## I79_016901 Bifunctional lysine-specific demethylase and histidyl-hydroxylase, Cricetulus griseus [G3I0L3]

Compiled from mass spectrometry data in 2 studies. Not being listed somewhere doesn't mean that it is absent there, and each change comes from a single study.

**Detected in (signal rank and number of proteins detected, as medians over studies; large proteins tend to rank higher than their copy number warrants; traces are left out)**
- CHO-K1 cells | no. 2300 of 5000 (2 studies, 2000 to 2600)
- CHO-K1GS cells | no. 2600 of 4700 (1 study)

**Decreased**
- stationary phase (168 h) vs exponential growth phase (96 h) [non-antibody-producing CHO-K1GS cells grown in shake-flask culture]: 1.6× (n=4)